# G1 to S phase transition 2 (GSPT2) in Sus scrofa

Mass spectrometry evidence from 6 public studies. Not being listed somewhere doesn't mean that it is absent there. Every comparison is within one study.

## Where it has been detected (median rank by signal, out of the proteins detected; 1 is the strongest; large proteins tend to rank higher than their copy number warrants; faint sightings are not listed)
- pancreatic ductal organoids: no. 1100 of 8300 (1 study)
- cerebral cortex: no. 2000 of 4600 (1 study)
- pancreas: no. 2700 of 6500 (2 studies, 1700 to 3600)
- liver: no. 2900 of 5600 (1 study)
- left ventricle: no. 2800 of 5000 (1 study)
- right ventricle: no. 2900 of 5000 (1 study)
- left atrium: no. 3200 of 5200 (1 study)
- right atrium: no. 3300 of 5200 (1 study)